Title: Large ribosomal subunit protein mL38 (MRPL38), Homo sapiens (entries 1 to 246 of 740)

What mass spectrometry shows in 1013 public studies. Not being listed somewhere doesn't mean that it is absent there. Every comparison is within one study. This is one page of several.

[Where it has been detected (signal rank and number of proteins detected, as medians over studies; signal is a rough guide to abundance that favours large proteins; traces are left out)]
vertebra bone marrow — #100 of 5400 (1 study)
pelvis bone marrow — #170 of 5500 (1 study)
pelvis — #200 of 5400 (1 study)
HPAC cells — #210 of 6100 (1 study)
skull bone marrow — #220 of 4300 (1 study)
vertebra — #310 of 5700 (1 study)
trophectoderm-like cells — #400 of 8600 (1 study)
PEO1 cells — #500 of 6300 (1 study)
OV231 cells — #640 of 7200 (1 study)
jejunal enteroids — #680 of 6700 (1 study)
SW1463 cells — #920 of 8600 (1 study)
Flp-In T-REx 293 cells — #950 of 8300 (1 study)
jejunal mucosa — #900 of 6400 (1 study)
CHP-212 cells — #500 of 1900 (1 study)
lung airway cells — #450 of 1500 (1 study)
GSC456 glioblastoma stem cells — #1000 of 7000 (1 study)
rectal cancer — #830 of 4000 (1 study)
colon goblet cells — #1100 of 6800 (1 study)
HL-60 cells — #1000 of 5500 (4 studies, 760 to 2000)
bladder cancer cell lines — #950 of 4900 (1 study)
pancreatic cancer cells — #1100 of 6300 (3 studies, 640 to 2800)
HBLAK cells — #670 of 2400 (1 study)
LS180 cells — #1400 of 11000 (1 study)
occipital artery — #890 of 4200 (1 study)
jejunal enterocytes — #1100 of 6200 (1 study)
Burkitt lymphoma tumor — #980 of 4900 (1 study)
N/TERT-1 keratinocytes — #1200 of 6900 (1 study)
lung adenocarcinoma cells — #1200 of 7100 (2 studies, 700 to 1800)
prostate cancer cells — #1300 of 8400 (2 studies, 1100 to 1600)
cultured cancer cells — #1400 of 8300 (1 study)
A431 cells — #1300 of 7900 (3 studies, 1200 to 2200)
induced hepatocytes — #1200 of 5900 (1 study)
intestine — #780 of 2600 (1 study)
CD8+ CAR-T cells — #1200 of 6400 (1 study)
NCI-H292 cells — #690 of 2000 (1 study)
proximal tubular epithelial cells — #1300 of 6400 (1 study)
DKFZ-BT40 cells — #1200 of 5600 (1 study)
PSN1 cells — #1500 of 8900 (1 study)
HepG2 cells — #1200 of 5800 (21 studies, middle half 1200 to 1500)
NB1 cells — #1500 of 8300 (2 studies, 1400 to 1600)
HSC-6 cells — #930 of 3200 (1 study)
D283 Med cells — #1600 of 9600 (1 study)
skull — #1100 of 4200 (2 studies, 260 to 1900)
VL-17A cells — #1300 of 6100 (1 study)
transplanted colon organoids — #1100 of 4700 (1 study)
colorectal adenoma — #1200 of 5200 (2 studies, 750 to 1700)
OE33 cells — #1300 of 5500 (1 study)
VCaP cells — #1400 of 6300 (2 studies, 920 to 1800)
CHLA-266 cells — #900 of 2700 (1 study)
HMy2.C1R cells — #1500 of 7700 (1 study)
liver sinusoidal endothelial cells — #1400 of 6800 (1 study)
choroid plexus organoids — #1400 of 6300 (1 study)
143B cells — #1200 of 4500 (1 study)
iPSC-derived dopaminergic neurons — #1600 of 8800 (1 study)
OV81.2 cells — #1500 of 7200 (1 study)
OVCAR-3 cells — #1600 of 8700 (2 studies, 960 to 2300)
CD4+ CAR-T cells — #1200 of 5100 (1 study)
mammary xenograft tumor (Homo sapiens with Mus musculus) — #1600 of 8100 (1 study)
UM-UC-3 cells — #1100 of 4100 (2 studies, 830 to 1400)
H441 cells — #1500 of 7600 (3 studies, 1200 to 2200)
RD cells — #1500 of 7700 (2 studies, 1500 to 1600)
glioma stem cells — #1500 of 7000 (3 studies, 1500 to 4000)
Ishikawa cells — #1500 of 6800 (1 study)
iPSC-derived endothelial cells — #1500 of 6700 (1 study)
OE19 cells — #1000 of 3200 (1 study)
MV4-11 cells — #1400 of 6300 (6 studies, 1000 to 2300)
MDA-MB-435 cells — #810 of 2000 (1 study)
pericytes — #1500 of 6500 (1 study)
MOLM-13 cells — #1300 of 4800 (4 studies, 1000 to 2100)
RH36 cells — #1200 of 4300 (1 study)
NCI-H23 cells — #1400 of 6100 (2 studies, 720 to 2100)
CD4+ T cells — #1600 of 7700 (2 studies, 800 to 2400)
JHOC-5 cells — #1500 of 6900 (2 studies, 1300 to 1700)
tumor pericytes — #1400 of 5600 (1 study)
BT12 cells — #890 of 2400 (1 study)
SNU-C5 cells (Homo sapiens with Escherichia coli) — #1700 of 9100 (1 study)
Calu-3 cells — #1600 of 7400 (2 studies)
temporal artery — #1200 of 4200 (1 study)
DKFZ-BT66 cells — #1400 of 5700 (1 study)
Hs 578T cells — #1400 of 5600 (2 studies, 970 to 1800)
KYSE-270 cells — #1700 of 8300 (1 study)
cholangiocytes — #1600 of 7500 (1 study)
SKOV3-IP1 cells — #1500 of 6300 (1 study)
SU.86.86 cells — #1700 of 7900 (1 study)
SNU-C5 cells — #1700 of 8000 (1 study)
HD-MB03 cells — #1200 of 4300 (2 studies, 1200 to 1300)
LNCaP cells — #1300 of 5000 (8 studies, middle half 1000 to 1600)
EA.hy926 cells — #1700 of 7900 (2 studies, 1500 to 1900)
SK-MEL-2 cells — #1500 of 6600 (1 study)
valve interstitial cells — #1700 of 7600 (1 study)
neural stem cells — #1800 of 8400 (2 studies, 1700 to 1800)
gastric cancer cell lines — #1700 of 7500 (1 study)
22Rv1 cells — #1400 of 5100 (9 studies, middle half 1100 to 1600)
AML cells — #1500 of 6000 (3 studies, 1300 to 1600)
left ventricle myocardium — #1000 of 2800 (1 study)
trophoblast stem cells — #1400 of 5200 (2 studies, 1300 to 1600)
A2780 cells — #1700 of 7300 (3 studies, 1200 to 2300)
Calu-3 cells (Homo sapiens with Severe acute respiratory syndrome coronavirus 2) — #1700 of 7400 (4 studies, 1500 to 2900)
BE(2)-C cells — #1500 of 5400 (2 studies, 930 to 2000)
anterior lens capsule — #1500 of 5500 (1 study)
LUHMES cells — #1400 of 4700 (2 studies, 1300 to 1400)
SK-N-BE(2) cells — #1600 of 6600 (2 studies, 1600 to 1700)
colon organoids — #1500 of 5400 (2 studies, 1200 to 1700)
induced pluripotent stem cells — #1700 of 7300 (18 studies, middle half 1400 to 2300)
LNCaP AI cells — #1700 of 6700 (1 study)
differentiated neurons — #1100 of 3200 (1 study)
ME-1 cells — #1500 of 5800 (1 study)
Panc-1 cells — #1700 of 7200 (4 studies, 1300 to 2100)
MDA-MB-415 cells — #1300 of 4000 (1 study)
PLB-985 cells — #1600 of 5900 (1 study)
HT-29 cells — #1700 of 7100 (6 studies, 930 to 2200)
lymphoma cell lines — #2000 of 9100 (1 study)
limbal epithelial stem cells — #1300 of 4100 (1 study)
myocardium — #1100 of 2800 (1 study)
K029A cells — #1700 of 6600 (1 study)
SK-MEL-28 cells — #1700 of 7000 (2 studies, 1300 to 2200)
TT cells — #1900 of 8100 (1 study)
Expi293F cells — #1200 of 3400 (1 study)
SD-1 cells — #1600 of 5700 (1 study)
hepatic stellate cells — #1700 of 6400 (1 study)
KG-1 cells — #1600 of 6000 (1 study)
pericytes (Homo sapiens with Severe acute respiratory syndrome coronavirus 2) — #1700 of 6500 (1 study)
intrahepatic cholangiocarcinoma cell lines — #1100 of 2700 (1 study)
lung endothelial cells — #2000 of 8500 (1 study)
SCC-25 cells — #1200 of 3300 (1 study)
OECM-1 cells — #1800 of 6700 (1 study)
1411H cells — #990 of 2100 (1 study)
dermal microvascular endothelial cells — #1800 of 6700 (2 studies, 1300 to 2200)
pericytes (Homo sapiens with Human immunodeficiency virus 1 with Severe acute respiratory syndrome coronavirus 2) — #1800 of 6500 (1 study)
MM6 cells — #1700 of 5900 (1 study)
skeletal muscle fibers — #1100 of 2400 (3 studies, 1000 to 1300)
umbilical vein endothelial cells — #1600 of 5600 (4 studies, 1300 to 2300)
SIG-M5 cells — #1700 of 5800 (1 study)
VM-Cub-1 cells — #1100 of 2400 (1 study)
HEK293A cells — #1500 of 4400 (1 study)
1BR3-hTERT cells — #1900 of 7400 (1 study)
U251 cells — #1600 of 5400 (3 studies, 1400 to 2500)
kidney endothelial cells — #2000 of 8500 (1 study)
SK-N-BE(2)-C cells — #1500 of 4700 (1 study)
BLM cells — #2000 of 7700 (1 study)
gingival epithelial cells — #750 of 1100 (1 study)
HMC3 cells — #2000 of 8100 (2 studies, 1600 to 2400)
SH-SY5Y cells — #1900 of 7300 (14 studies, middle half 1600 to 2300)
iPSC-derived cardiac cells — #1800 of 6800 (1 study)
KM12 cells — #1700 of 5500 (2 studies)
brain endothelial cells — #2100 of 8500 (1 study)
iPSC-derived cardiomyocytes — #1700 of 6000 (7 studies, 1500 to 2400)
RPE1 cells — #1500 of 4600 (3 studies, 1300 to 2300)
MD55A3 cells — #2000 of 7700 (1 study)
craniopharyngioma — #1400 of 3600 (1 study)
NCI-H1975 cells — #2000 of 7900 (1 study)
1321N1 cells — #2400 of 11000 (1 study)
liver metastasis — #1900 of 7000 (1 study)
A549 cells — #1800 of 6400 (25 studies, middle half 1700 to 2200)
SK-N-SH cells (Homo sapiens with Severe acute respiratory syndrome coronavirus 2) — #1600 of 4600 (1 study)
ML-2 cells — #1700 of 5800 (1 study)
acute myeloid leukemia cells — #1500 of 4300 (1 study)
SKM-1 cells — #1800 of 6000 (1 study)
keratinocytes — #1500 of 4200 (4 studies, 1400 to 2100)
leukemic stem/progenitor cells — #2000 of 7800 (1 study)
TEX cells — #1900 of 6800 (1 study)
mobilized peripheral blood CD34+ cells — #2100 of 8300 (1 study)
embryonic stem cells — #1900 of 7100 (6 studies, 1500 to 2900)
endothelial colony forming cells — #2100 of 8300 (1 study)
MCF10A cells — #1800 of 6000 (8 studies, middle half 1300 to 1900)
Huh7 cells — #2000 of 7400 (9 studies, middle half 1700 to 2800)
AML blasts — #1800 of 5800 (2 studies, 1100 to 2400)
HUVEC — #1900 of 6500 (5 studies, 1200 to 2400)
H1299 cells — #2000 of 7300 (3 studies, 2000 to 2300)
LS1034 cells — #2100 of 7900 (1 study)
DU145 cells — #1900 of 6200 (2 studies, 1400 to 2300)
pancreatic cancer cell lines — #1400 of 3500 (1 study)
ACH-3P cells — #1200 of 2600 (1 study)
U-87 MG cells — #1700 of 5200 (4 studies, 1400 to 2500)
SW1710 cells — #1200 of 2500 (1 study)
NUGC-4 cells — #1100 of 2300 (1 study)
SW620 cells — #1900 of 6500 (5 studies, 1800 to 2500)
MIA PaCa-2 cells — #1800 of 6100 (7 studies, 920 to 2600)
NCI-H660 cells — #2300 of 9500 (1 study)
HCT116 cells — #1800 of 5600 (30 studies, middle half 1400 to 2000)
MCF-7 cells — #1800 of 5400 (23 studies, middle half 1500 to 2200)
skin tumor — #1900 of 6500 (1 study)
HEK293 cells — #1900 of 6100 (43 studies, middle half 1400 to 2200)
SaOS-2 cells — #1800 of 5400 (2 studies, 1100 to 2400)
MM.1S cells — #1800 of 5600 (8 studies, middle half 1600 to 2100)
SK-N-BE(2) cells (Homo sapiens with Human alphaherpesvirus 3) — #1800 of 5600 (1 study)
MEG-01 cells — #2100 of 7300 (2 studies, 1900 to 2200)
HT-1080 cells — #2200 of 8200 (3 studies, 1800 to 2200)
iPSC-derived astrocytes — #2000 of 6800 (4 studies, 720 to 2600)
enteroids — #1900 of 6300 (1 study)
K562 cells — #1900 of 6100 (21 studies, middle half 1300 to 2500)
differentiated neural progenitor cells — #1900 of 5900 (1 study)
RKO cells — #2000 of 6500 (6 studies, 1600 to 3700)
liver endothelial cells — #2300 of 8400 (1 study)
OCI-AML5 cells — #1900 of 5900 (1 study)
NCI-H2030 cells — #1900 of 5600 (2 studies, 1300 to 2400)
SK-N-SH cells — #1400 of 3300 (1 study)
SET-2 cells — #1900 of 5900 (1 study)
Ramos cells — #1700 of 4500 (5 studies, 1500 to 2300)
BT-474 cells — #1900 of 5800 (4 studies, 1600 to 2400)
SK-MEL-147 cells — #2200 of 8000 (1 study)
A549 cells (Homo sapiens with Influenza A virus) — #2100 of 7100 (4 studies, 1100 to 2500)
medulloblastoma tumor — #2300 of 8300 (1 study)
colorectal cancer organoids — #2000 of 6300 (2 studies, 2000 to 2100)
Mono-Mac-6 cells — #2000 of 6000 (1 study)
NUGC cells — #1200 of 2200 (1 study)
giant cell tumor of bone cells — #2100 of 7000 (1 study)
pancreas — #2000 of 6200 (3 studies, 1200 to 2600)
pancreatic neuroendocrine neoplasm — #2100 of 7000 (1 study)
MKN45 cells — #1300 of 2400 (1 study)
cardiac endothelial cells — #2300 of 8400 (1 study)
cardiac microtissue — #1500 of 3300 (1 study)
MelJuSo cells — #1800 of 5000 (2 studies, 1700 to 1900)
A549 cells (Homo sapiens with Simian adenovirus Y25 with Severe acute respiratory syndrome coronavirus 2) — #2100 of 6400 (1 study)
C3A cells — #1500 of 3400 (1 study)
Huh7 cells (Homo sapiens with SARS coronavirus) — #2100 of 6500 (1 study)
RC-K8 cells — #2300 of 7800 (1 study)
OMM2.3 cells — #1500 of 3300 (1 study)
osteosarcoma cells — #2200 of 7100 (1 study)
diffuse intrinsic pontine glioma cells — #1300 of 2600 (1 study)
MNT-1 cells — #2000 of 5800 (2 studies, 1800 to 2100)
cancer cell lines — #2200 of 6900 (2 studies, 2100 to 2200)
oocytes — #1100 of 1900 (1 study)
A549 cells (Homo sapiens with Human adenovirus C serotype 5) — #1900 of 5600 (1 study)
kidney — #1500 of 3600 (6 studies, 1200 to 2100)
HEK293T cells — #1900 of 5600 (38 studies, middle half 1600 to 2500)
GAMG cells — #2200 of 7000 (2 studies, 1900 to 2400)
blood outgrowth endothelial cells — #2400 of 8300 (1 study)
lung tumor — #2100 of 6600 (3 studies, 1900 to 3300)
EOL-1 cells — #2000 of 5900 (1 study)
HepAD38 cells — #1700 of 4400 (1 study)
iPSC-derived neurons — #2200 of 6800 (6 studies, 1200 to 2500)
H4 cells — #1900 of 5100 (1 study)
A431/CCKBR cells — #1600 of 3500 (1 study)
neuroepithelial stem cells — #1500 of 3200 (1 study)
THP-1 cells — #1900 of 5000 (16 studies, middle half 1500 to 2300)
low-grade serous ovarian cancer cells — #1500 of 3400 (1 study)
KG-1a cells — #2100 of 6000 (1 study)
T-ALL cells — #2300 of 7500 (1 study)
pluripotent stem cells — #2000 of 5600 (1 study)
MAST109 cells — #2500 of 8700 (1 study)
OVSAHO cells — #1900 of 5000 (1 study)
AGS cells — #1900 of 5300 (3 studies, 1700 to 2000)
induced neurons — #2200 of 6700 (4 studies, 1500 to 3200)
ReN-derived astrocytes — #1300 of 2300 (1 study)
kidney tubular epithelial cells — #2600 of 9200 (1 study)